Title: ERH Enhancer of rudimentary homolog, Equus caballus

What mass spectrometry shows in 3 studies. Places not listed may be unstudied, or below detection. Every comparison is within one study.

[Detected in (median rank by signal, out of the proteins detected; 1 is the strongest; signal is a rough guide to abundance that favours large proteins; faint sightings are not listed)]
- deep digital flexor tendon [#680 of 3900 (1 study)]
- superficial digital flexor tendon [#740 of 4600 (1 study)]
- articular cartilage [#750 of 3000 (1 study)]
- myofibroblasts [#950 of 3200 (1 study)]
- common digital extensor tendon [#1000 of 3800 (1 study)]

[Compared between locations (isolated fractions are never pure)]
- Equus caballus | deep digital flexor tendon vs common digital extensor tendon | 1.7× higher (n=19)
- Equus caballus | superficial digital flexor tendon vs common digital extensor tendon | 1.6× higher (n=19)